ENSRNOG00000066380 – Ig-like domain-containing protein in Rattus norvegicus

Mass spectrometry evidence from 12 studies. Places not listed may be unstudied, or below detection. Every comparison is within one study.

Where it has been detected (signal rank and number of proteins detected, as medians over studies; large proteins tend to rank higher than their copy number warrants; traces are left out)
* blood plasma [no. 99 of 670 (2 studies, 86 to 110)]
* intestinal fluid [no. 140 of 480 (1 study)]
* urine [no. 420 of 1900 (1 study)]
* saliva [no. 250 of 360 (1 study)]
* cerebrospinal fluid [no. 380 of 730 (2 studies, 160 to 610)]
* submandibular gland [no. 2700 of 4700 (1 study)]

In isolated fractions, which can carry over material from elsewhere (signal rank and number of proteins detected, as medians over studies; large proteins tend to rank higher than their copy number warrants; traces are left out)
* blood plasma, depleted of abundant proteins [no. 120 of 2900 (2 studies, 55 to 180)]
* liver, microsomes [no. 820 of 5400 (1 study)]

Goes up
* 6 h after oleic acid vs before treatment [lung tissue of rats]: 4.1-fold (n=3)
* 24 h after oleic acid vs before treatment [lung tissue of rats]: 2-fold (n=3)